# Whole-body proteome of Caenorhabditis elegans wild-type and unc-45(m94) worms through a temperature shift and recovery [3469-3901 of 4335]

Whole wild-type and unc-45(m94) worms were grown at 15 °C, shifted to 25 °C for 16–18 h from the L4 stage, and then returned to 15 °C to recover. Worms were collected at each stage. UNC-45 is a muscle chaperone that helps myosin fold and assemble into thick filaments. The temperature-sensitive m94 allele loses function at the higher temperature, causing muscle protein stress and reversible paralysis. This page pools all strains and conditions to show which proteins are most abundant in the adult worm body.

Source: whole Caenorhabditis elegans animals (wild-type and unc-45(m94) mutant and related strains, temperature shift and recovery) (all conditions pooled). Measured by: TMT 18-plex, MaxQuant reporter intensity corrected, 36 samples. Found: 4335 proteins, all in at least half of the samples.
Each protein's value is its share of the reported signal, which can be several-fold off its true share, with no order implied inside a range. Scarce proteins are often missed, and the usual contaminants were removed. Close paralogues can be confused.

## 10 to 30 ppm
acsd-1 – 2-amino-3-carboxymuconate-6-semialdehyde decarboxylase
cdk-11.1 – Cyclin-dependent kinase 11.1
CELE_F21A3.3 – EGF-like domain-containing protein
CELE_M03F4.6 – EB domain-containing protein
CELE_T10B5.3 – Small-subunit processome Utp12 domain-containing protein
cyn-8 – Peptidyl-prolyl cis-trans isomerase 8
dhs-1 – Retinol dehydrogenase 12-like
F10E9.4 – Uncharacterized protein F10E9.4
H2KZ80 – Non-specific protein-tyrosine kinase
K05C4.2 – Protein jagunal homolog
klp-4 – Kinesin-like protein
pqn-32 – Domain of unknown function DB domain-containing protein
spe-48 – UBA domain-containing protein
ugt-16 – UDP-glucuronosyltransferase

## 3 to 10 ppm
3A339 – 3A339
abi-1 – SH3 domain-containing protein
acl-6 – Probable glycerol-3-phosphate acyltransferase, mitochondrial
acl-7 – Dihydroxyacetone phosphate acyltransferase
acn-1 – Inactive angiotensin-converting enzyme-related protein
acox-1.6 – Acyl-coenzyme A oxidase
adbp-1 – Adr-2-binding protein 1
aex-3 – MAP kinase-activating death domain protein
afmd-2 – Alpha/beta hydrolase fold-3 domain-containing protein
agns-1 – BTB domain-containing protein
aipr-1 – AIP/AIPL N-terminal FKBP-type PPIase domain-containing protein
algn-13 – UDP-N-acetylglucosamine transferase subunit ALG13
algn-2 – Alpha-1,3/1,6-mannosyltransferase ALG2
algn-5 – Dolichyl-phosphate beta-glucosyltransferase
alh-11 – Aldehyde dehydrogenase domain-containing protein
amx-2 – monoamine oxidase
anmt-2 – Nicotinamide N-methyltransferase
apm-1 – MHD domain-containing protein
apm-3 – MHD domain-containing protein
ari-1.1 – E3 ubiquitin-protein ligase ari-1.1
ari-2 – Potential E3 ubiquitin-protein ligase ariadne-2
ark-1 – Ack-related non-receptor tyrosine kinase
arx-5 – Probable actin-related protein 2/3 complex subunit 3
asg-1 – Probable ATP synthase subunit g 1, mitochondrial
aspm-1 – Calponin-homology (CH) domain-containing protein
B0252.5 – Uncharacterized protein B0252.5
B0302.5/AH9.3 – Uncharacterized protein B0302.5
B0393.3 – F-box domain-containing protein
B0495.7 – Putative endoplasmic reticulum metallopeptidase 1-A
B0507.2 – BRO1 domain-containing protein BROX homolog
bli-1 – Cuticle collagen bli-1
C01G6.3 – Lipoprotein
C02B10.3 – EGF-like domain-containing protein C02B10.3
C02C2.6 – TIP41-like protein
C07H6.2 – E3 ubiquitin-protein ligase PPP1R11
C08F8.2 – ATP-dependent RNA helicase SUV3 homolog, mitochondrial
C10C5.4 – Aminoacylase-1
C11H1.9 – CRAL-TRIO domain-containing protein
C16C2.4 – BSD domain-containing protein
C25E10.12 – UPF0046 protein C25E10.12
C27F2.10 – PCI domain-containing protein 2 homolog
C29H12.2 – Sugar phosphate transporter domain-containing protein
C31H2.4 – Putative protein C31H2.4
C31H5.6 – BAAT/acyl-CoA thioester hydrolase protein
C44B7.5 – Uncharacterized protein C44B7.5
C45E5.1 – Glycerol-3-phosphate phosphatase
C49A9.2 – Telo_bind domain-containing protein
C53D6.7 – Galectin
cah-6 – Carbonic anhydrase
cav-1 – Caveolin-1
cbp-1 – Protein cbp-1
ccdc-47 – PAT complex subunit CCDC47
cdk-5 – Cyclin-dependent-like kinase 5
cec-3 – Chromo domain-containing protein cec-3
ceh-100 – Homeobox domain-containing protein
CELE_D2092.4 – Thioredoxin domain-containing protein
CELE_F11D5.1 – PH domain-containing protein
CELE_F13H8.3 – Inosine/uridine-preferring nucleoside hydrolase domain-containing protein
CELE_F15B9.10 – TPM domain-containing protein
CELE_F20G2.1 – DeHydrogenases, Short chain
CELE_F25E2.3 – Acyl-CoA thioesterase II
CELE_F26E4.4 – DNA-directed RNA polymerase III subunit RPC4
CELE_F26G1.5 – Domain of unknown function DB domain-containing protein
CELE_F29B9.1 – Protein-lysine N-methyltransferase CELE_F29B9.1
CELE_F32D8.5 – Transmembrane protein 70 homolog, mitochondrial
CELE_F32H5.1 – Peptidase C1A papain C-terminal domain-containing protein
CELE_F33E11.3 – Protein phosphatase 1 regulatory subunit 21 N-terminal domain-containing protein
CELE_F37C4.6 – Pyridine nucleotide-disulfide oxidoreductase domain-containing protein 2
CELE_F39H11.1 – Craniofacial development protein 1
CELE_F52C12.2 – Probable ribosome biogenesis protein CELE_F52C12.2
CELE_F53B3.6 – RNA-binding protein 6
CELE_F53E10.1 – MOSC domain-containing protein
CELE_F54E12.2 – Transcription termination factor 2
CELE_F55B11.4 – UPAR/Ly6 domain-containing protein
CELE_F56C11.3 – Sulfhydryl oxidase
CELE_F56D2.3 – DUF148 domain-containing protein
CELE_F57C2.5 – Strictosidine synthase conserved region domain-containing protein
CELE_F59G1.8 – Uncharacterized protein
CELE_H01G02.1 – Apple domain-containing protein
CELE_H20J04.9 – Methyltransferase domain-containing protein
CELE_H28G03.2 – WW domain-binding protein 11
CELE_K02F2.5 – Conserved secreted protein
CELE_K04F10.3 – Vacuolar protein sorting-associated protein 28 homolog
CELE_K05F1.9 – Major sperm protein
CELE_K07A1.21 – TransThyretin-Related family domain
CELE_K07A12.1 – Nulp1-pending protein
CELE_K07E3.1 – Bromo domain-containing protein
CELE_M01G5.1 – Casc1_N domain-containing protein
CELE_M02H5.8 – 30S ribosomal protein S15
CELE_M05D6.5 – HIG1 domain-containing protein
CELE_R07E5.4 – Gamma interferon inducible lysosomal thiol reductase
CELE_R08F11.4 – Methyltransferase domain-containing protein
CELE_R10E4.1 – BTB domain-containing protein
CELE_R11H6.4 – Shugoshin_C domain-containing protein
CELE_R11H6.5 – DZF domain-containing protein
CELE_R12C12.5 – Charged multivesicular body protein 4b
CELE_R13D11.4 – aralkylamine N-acetyltransferase
CELE_T03G6.1 – DUF7596 domain-containing protein
CELE_T05B9.1 – Nuclear receptor domain-containing protein
CELE_T05E12.6 – CUB-like domain-containing protein
CELE_T12D8.9 – Protein PFC0760c-like
CELE_T12G3.2 – Protein kinase domain-containing protein
CELE_T15B12.1 – Calponin-homology (CH) domain-containing protein
CELE_T16G12.3 – Nuclear receptor corepressor 2
CELE_T18D3.1 – WD repeat-containing protein 89
CELE_T19B4.5 – Uncharacterized protein
CELE_T20B3.1 – Choline/carnitine acyltransferase domain-containing protein
CELE_T20F5.6 – RING-type domain-containing protein
CELE_T21C9.6 – Phosphoenolpyruvate synthase
CELE_T24B8.4 – WH2 domain-containing protein
CELE_T24H7.9 – GyrI-like small molecule binding domain-containing protein
CELE_T28H10.2 – ShKT domain-containing protein
CELE_W02A11.1 – tRNA (adenine(58)-N(1))-methyltransferase catalytic subunit TRMT61A
CELE_W02D7.4 – aralkylamine N-acetyltransferase
CELE_Y105E8B.9 – Beta-glucuronidase
CELE_Y106G6A.4 – BAR domain-containing protein
CELE_Y119D3B.12 – LUC7 related splicing factor homolog
CELE_Y34B4A.4 – Rap guanine nucleotide exchange factor 1
CELE_Y37E11AM.3 – 3-dehydrosphinganine reductase
CELE_Y37E11AM.4 – Ribonuclease P
CELE_Y38E10A.17 – DUF3945 domain-containing protein
CELE_Y45F3A.9 – rRNA methyltransferase 1, mitochondrial
CELE_Y47A7.2 – Venom polypeptide
CELE_Y48A5A.3 – Ubiquinol-cytochrome-c reductase complex assembly factor 2
CELE_Y48E1C.4 – SnoaL-like domain-containing protein
CELE_Y49E10.21 – RAD50-interacting protein 1
CELE_Y50D4C.5 – Drf_GBD domain-containing protein
CELE_Y50D7A.10 – ADF-H domain-containing protein
CELE_Y52B11A.10 – MI domain-containing protein
CELE_Y53F4B.23 – Neuropeptide-Like Protein
CELE_Y53G8AR.8 – ATP synthase subunit s-like protein
CELE_Y56A3A.6 – WH2 domain-containing protein
CELE_Y67D8A.2 – Phosphorylase b kinase regulatory subunit
CELE_Y69A2AR.16 – Exportin-4
CELE_Y71F9AL.1 – tRNA (guanine(10)-N(2))-methyltransferase TRMT11
CELE_Y73B6BL.27 – CS domain-containing protein
CELE_Y73E7A.8 – Mucin-5AC
CELE_Y7A5A.1 – Delta(24)-sterol reductase
CELE_Y82E9BR.19 – F-box domain-containing protein
CELE_ZK1128.7 – SHSP domain-containing protein
CELE_ZK1248.11 – E3 SUMO-protein ligase NSE2
CELE_ZK154.1 – Apple domain-containing protein
CELE_ZK185.3 – Glycine N-acyltransferase-like protein
CELE_ZK287.1 – CRC domain-containing protein
CELE_ZK524.4 – SNF-related serine/threonine-protein kinase
CELE_ZK6.11 – CUB_2 domain-containing protein
cert-1 – Ceramide transfer protein
cest-5.2 – Carboxylesterase type B domain-containing protein
chd-7 – Chromodomain and Helicase Domain protein
chst-1 – Carbohydrate sulfotransferase chst-1
clec-180 – C-type lectin domain-containing protein 180
clec-51 – C-type lectin domain-containing protein
clec-66 – C-type lectin domain-containing protein
clec-73 – C-type lectin domain-containing protein
clec-88 – C-type lectin domain-containing protein 88
clip-1 – CAP-Gly domain-containing linker protein 1 homolog
cnb-1 – Protein phosphatase 2B regulatory subunit cnb-1
coa-1 – Cytochrome Oxidase Assembly subunits
cogc-3 – Conserved oligomeric Golgi complex subunit 3
col-104 – Nematode cuticle collagen N-terminal domain-containing protein
col-122 – Nematode cuticle collagen N-terminal domain-containing protein
col-138 – Nematode cuticle collagen N-terminal domain-containing protein
col-149 – Nematode cuticle collagen N-terminal domain-containing protein
col-179 – Nematode cuticle collagen N-terminal domain-containing protein
col-63 – Nematode cuticle collagen N-terminal domain-containing protein
cpt-1 – carnitine O-palmitoyltransferase
cpx-1 – Putative complexin-1
cst-1 – Serine/threonine-protein kinase cst-1
cubn-1 – Cubilin homolog
cwc-15 – Spliceosome-associated protein CWC15 homolog
cwf-19L2 – CWF19-like protein 2 homolog
cyb-1 – G2/mitotic-specific cyclin-B1
cyk-3 – Ubiquitin carboxyl-terminal hydrolase cyk-3
cyp-35c1 – CYtochrome P450 family
dad-1 – Dolichyl-diphosphooligosaccharide--protein glycosyltransferase subunit dad-1
daf-18 – Phosphatidylinositol 3,4,5-trisphosphate 3-phosphatase and dual-specificity protein phosphatase daf-18
dars-2 – Aminoacyl-transfer RNA synthetases class-II family profile domain-containing protein
dcaf-1 – DDB1- and CUL4-associated factor homolog 1
dcap-1 – mRNA-decapping enzyme 1
dcr-1 – Endoribonuclease dcr-1
del-6 – Amiloride-sensitive sodium channel
dip-2 – DMAP1-binding domain-containing protein
div-1 – DNA polymerase alpha subunit B
dnj-17 – DnaJ homolog subfamily C member 21
dnj-22 – J domain-containing protein
dnj-9 – J domain-containing protein
dod-17 – CUB-like domain-containing protein
dod-24 – CUB-like domain-containing protein
dpf-7 – Dipeptidyl Peptidase Four (IV) family
dph-2 – 2-(3-amino-3-carboxypropyl)histidine synthase subunit 2
dph-6 – Diphthine--ammonia ligase
dxbp-1 – DNA/RNA-binding protein Kin17 WH-like domain-containing protein
E02H1.1 – Probable dimethyladenosine transferase
E02H1.5 – Uncharacterized protein E02H1.5
eat-17 – Rab GTPase-activating protein eat-17
ekl-4 – DNA methyltransferase 1-associated protein 1
endu-1 – Endoribonuclease endu-1
epg-7 – Autophagy-related protein 11 C-terminal domain-containing protein
eral-1 – GTPase Era, mitochondrial
exc-9 – Cysteine-rich protein 1
exo-3 – exodeoxyribonuclease III
exos-8 – Ribosomal RNA-processing protein 43
F13B12.4 – Putative pyridoxal-phosphate dependent protein F13B12.4
F19C6.2 – Uncharacterized protein F19C6.2
F21D5.5 – Uncharacterized protein F21D5.5
F36D4.5 – Desumoylating isopeptidase 1 homolog
F44B9.2 – Uncharacterized protein F44B9.2
F44E2.4 – Uncharacterized protein F44E2.4
F54D1.6 – Uncharacterized protein F54D1.6
F57B9.1 – Putative pyridoxamine 5'-phosphate oxidase
faah-3 – Amidase domain-containing protein
fat-3 – Delta(6)-fatty-acid desaturase fat-3
fbn-1 – EGF-like domain-containing protein
fcho-1 – FCH domain only protein 2
feh-1 – Protein Fe65 homolog
fem-1 – Sex-determining protein fem-1
fhod-1 – FH1/FH2 domain-containing protein 3
fli-1 – Protein flightless-1 homolog
flp-28 – FMRF-Like Peptide
fre-1 – NADPH-dependent diflavin oxidoreductase 1
fzy-1 – WD repeat-containing protein fzy-1
gad-3 – Probable aldehyde oxidase gad-3
gakh-1 – Protein kinase domain-containing protein
gbh-1 – Probable gamma-butyrobetaine dioxygenase
gip-1 – Gamma-tubulin complex component
gip-2 – Gamma-tubulin interacting protein 2
gld-2 – Poly(A) RNA polymerase gld-2
gldi-9 – Actin interacting protein 3-like C-terminal domain-containing protein
glh-3 – ATP-dependent RNA helicase glh-3
glt-1 – Excitatory amino acid transporter
gly-4 – Polypeptide N-acetylgalactosaminyltransferase 4
grld-1 – RRM domain-containing protein
grsp-2 – Glycine-rich cell wall structural protein 1.8-like
gst-35 – glutathione transferase
gsto-1 – Glutathione transferase omega-1
gtf-2h1 – BSD domain-containing protein
gtf-2h4 – General transcription factor IIH subunit 4
hacd-1 – 3-hydroxyacyl-CoA dehydrogenase
ham-3 – SWI/SNF chromatin-remodeling accessory subunit 1
henn-1 – Small RNA 2'-O-methyltransferase
herd-1 – Helicase sen1
hgap-1 – Rap-GAP domain-containing protein
hgap-2 – Ral GTPase-activating protein subunit alpha/beta N-terminal domain-containing protein
him-10 – Kinetochore protein Nuf2 homolog
hira-1 – Protein HIRA
hmg-4 – FACT complex subunit SSRP1-A
hmp-2 – Beta-catenin-like protein hmp-2
hmt-1 – Heavy metal tolerance factor 1
hrpl-1 – RRM domain-containing protein
hum-6 – Unconventional myosin heavy chain 6
igdb-2/igdb-1 – Ig-like and fibronectin type-III domain-containing protein 2
ipla-7 – PNPLA domain-containing protein
irg-1 – Protein irg-1
irg-3 – Infection Response protein
itr-1 – Inositol 1,4,5-trisphosphate receptor itr-1
jhdm-1 – JmjC domain-containing histone demethylation protein 1
kbp-4 – KNL (Kinetochore null) Binding Protein
klp-16 – Kinesin-like protein
lam-3 – Laminin subunit alpha lam-3
larp-5 – HTH La-type RNA-binding domain-containing protein
lars-2 – leucine--tRNA ligase
lep-2 – E3 ubiquitin-protein ligase makorin
let-504 – NF-kappa-B-activating protein C-terminal domain-containing protein
lin-23 – F-box/WD repeat-containing protein lin-23
lin-52 – Protein lin-52
lip-1 – Dual specificity protein phosphatase lip-1
lipt-1 – BPL/LPL catalytic domain-containing protein
luc-7L – LUC7-related splicing factor homolog
lys-2 – Lysozyme-like protein 2
mat-1 – Cell division cycle protein 27 homolog
mbug-1 – CUB-like domain-containing protein
mca-1 – Plasma membrane calcium-transporting ATPase mca-1
mdmh-35 – Uncharacterized protein mdmh-35
mdt-29 – Mediator of RNA polymerase II transcription subunit 29
mdt-30 – Glutamine/asparagine-rich protein mdt-30
mel-46 – ATP-dependent RNA helicase
metl-1 – tRNA (guanine-N(7)-)-methyltransferase
mex-6 – Zinc finger protein mex-6
mff-2 – Mitochondrial fission factor
mics-1 – Mitochondrial scaffolding protein 1
mlt-3 – SAM domain-containing protein
mmad-1 – Methylmalonic aciduria and homocystinuria type D homolog, mitochondrial
mms-19 – MMS19 nucleotide excision repair protein
mog-1 – Probable pre-mRNA-splicing factor ATP-dependent RNA helicase mog-1
mpz-1 – PDZ domain-containing protein
mrpl-36 – Ribosomal protein
mrpl-53 – Mitochondrial Ribosomal Protein, Large
mstr-1 – AN1-type domain-containing protein
mtcu-2 – Protein MTO1 homolog, mitochondrial
mtrf-1L – Probable peptide chain release factor 1, mitochondrial
mxl-1 – Max-like protein 1
mxt-1 – Eukaryotic translation initiation factor 4E-binding protein Mextli homolog
myo-6 – Myosin motor domain-containing protein
nabp-1 – OB domain-containing protein
nanp-1 – Phosphoglycolate phosphatase
nape-2/nape-1 – N-acyl-phosphatidylethanolamine-hydrolyzing phospholipase D 2
nbet-1 – BET1 homolog
nhr-86 – Nuclear hormone receptor family member nhr-86
nmad-1 – DNA N6-methyl adenine demethylase
nrde-2 – Nuclear exosome regulator NRDE2
nsph-2 – Nematode Specific Peptide family
O45386 – Major sperm protein
ogt-1 – UDP-N-acetylglucosamine--peptide N-acetylglucosaminyltransferase
oig-3 – Ig-like domain-containing protein
oxy-4 – Probable cytosolic Fe-S cluster assembly factor oxy-4
pacs-1 – Phosphofurin acidic cluster sorting protein 2
parp-2 – Poly [ADP-ribose] polymerase 2
pbrm-1 – Bromo domain-containing protein
pcf-11 – Polyadenylation and cleavage factor homolog 11
pcs-1 – Glutathione gamma-glutamylcysteinyltransferase
pde-6 – Probable 3',5'-cyclic phosphodiesterase pde-6
pfut-1 – GDP-fucose protein O-fucosyltransferase 1
pgp-6 – p-GlycoProtein related
phat-8 – ShKT domain-containing protein
phm-2 – Pharyngeal muscle protein 2
pid-1 – Protein pid-1
pipp-4p – Phosphatidylinositol-4,5-bisphosphate 4-phosphatase
pir-1 – RNA/RNP complex-1-interacting phosphatase homolog
pix-1 – SH3 domain-containing protein
pkc-2 – Protein kinase C-like 2
pkn-1 – protein kinase C
pld-1 – Phospholipase
pmk-3 – Mitogen-activated protein kinase pmk-3
pqn-41 – Polyglutamine-repeat protein pqn-41
pqn-51 – Prion-like-(Q/N-rich)-domain-bearing protein
pqn-63 – Prion-like-(Q/N-rich)-domain-bearing protein
prcc-1 – Proline-rich protein PRCC
prmt-6 – Methyltransferase domain-containing protein
prx-3 – Peroxisomal biogenesis factor 3
psf-2 – Probable DNA replication complex GINS protein PSF2
ptc-1 – Protein patched homolog 1
ptl-1 – Microtubule-associated protein
pud-3 – 5C820
Q19132 – Ubiquitin carboxyl-terminal hydrolase
Q20514 – Sulfhydryl oxidase
qns-1 – Glutamine-dependent NAD(+) synthetase
R10H1.1 – Uncharacterized protein R10H1.1
R144.12 – Uncharacterized protein R144.12
rab-8 – Rab8
rad-50 – DNA repair protein rad-50
rap-1 – Ras-related protein Rap-1
rars-2 – Probable arginine--tRNA ligase, mitochondrial
rbc-2 – WD_REPEATS_REGION domain-containing protein
rbm-12 – RRM domain-containing protein
rbm-25 – PWI domain-containing protein
retr-1 – Retrotransposon-like protein 1
rexd-1 – Minor tail protein
rhr-1 – Ammonium transporter AmtB-like domain-containing protein
ric-4 – Synaptosomal-associated protein
rpap-2 – Putative RNA polymerase II subunit B1 CTD phosphatase rpap-2
rpap-3 – RNA polymerase II-associated protein 3
rpb-4 – RNA polymerase Rpb4/RPC9 core domain-containing protein
rrf-1 – RNA-directed RNA polymerase
sacm-1l – Phosphatidylinositol-3-phosphatase SAC1
sago-2 – Piwi domain-containing protein
sdz-24 – OB domain-containing protein
sel-1 – S5 DRBM domain-containing protein
sel-5 – Serine/threonine-protein kinase sel-5
seld-1 – Probable selenide, water dikinase
selt-1.1 – Thioredoxin reductase-like selenoprotein T homolog selt-1.1
set-29 – SET domain-containing protein
sig-7 – Peptidyl-prolyl cis-trans isomerase sig-7
simr-1 – Protein simr-1
sipa-1 – Rap-GAP domain-containing protein
smg-3 – MIF4G domain-containing protein
smu-2 – Smu-2 suppressor of mec-8 and unc-52 protein
sod-3 – Superoxide dismutase [Mn] 2, mitochondrial
spas-1 – Spastin homolog
spd-2 – Spindle-defective protein 2
spdl-1 – Spindly-like protein spdl-1
spig-11 – DUF19 domain-containing protein
spn-4 – PIP-1
spon-1 – Spondin-1
sqst-2 – ZZ-type domain-containing protein
ssl-1 – Helicase ssl-1
ssq-3 – Sperm-Specific family, class Q
stha-3 – Conserved secreted protein
swm-1 – Serine protease inhibitor swm-1
symk-1 – DUF3453 domain-containing protein
syp-2 – Biogenesis of lysosome-related organelles complex 1 subunit 1
syp-5 – PH domain-containing protein
syx-4 – Putative syntaxin-4
szy-4 – Suppressor of ZYg-1
tag-281 – Uncharacterized protein
tag-322 – Uncharacterized protein
tbh-1 – Tyramine beta-hydroxylase
toca-1 – Transducer of Cdc42-dependent actin assembly protein 1 homolog
tpa-1 – Protein kinase C-like 1
tre-2 – Trehalase
trxr-1 – Thioredoxin reductase 1
ttc-1 – TPR_REGION domain-containing protein
ttc-37 – TPR_REGION domain-containing protein
ttr-42 – Transthyretin-like family protein
ttr-53 – Transthyretin-like family protein
twk-18 – TWiK family of potassium channels protein 18
ubc-12 – NEDD8-conjugating enzyme ubc-12
ubr-4 – UBR-type domain-containing protein
ugt-13 – glucuronosyltransferase
ugt-28 – glucuronosyltransferase
unc-33 – Protein unc-33
unc-85/asfl-1 – Probable histone chaperone asf-1
vhp-1 – Tyrosine-protein phosphatase vhp-1
vps-18 – Vacuolar protein sorting-associated protein 18 homolog
vps-22 – Vacuolar-sorting protein SNF8
vps-39 – Vacuolar protein sorting-associated protein 39 homolog
vps-60 – Charged multivesicular body protein 5
wapl-1 – Wings apart-like protein homolog 1
wdr-62 – WD_REPEATS_REGION domain-containing protein
wrn-1 – ATP-dependent helicase wrn-1
wve-1 – Wiskott-Aldrich syndrome protein family member
Y39B6A.34 – COA8 family protein Y39B6A.34, mitochondrial
Y48A5A.1 – Protein SHQ1 homolog
Y75B8A.31 – FAM172 family protein homolog Y75B8A.31
yap-1 – Yes-associated protein homolog 1
zig-11 – Ig-like domain-containing protein
ZK1128.1 – Protein arginine methyltransferase NDUFAF7 homolog, mitochondrial
ZK512.8 – Uncharacterized protein ZK512.8
ZK686.3 – Probable dolichyl-diphosphooligosaccharide--protein glycosyltransferase subunit 3
zoo-1 – Tight junction protein ZO-1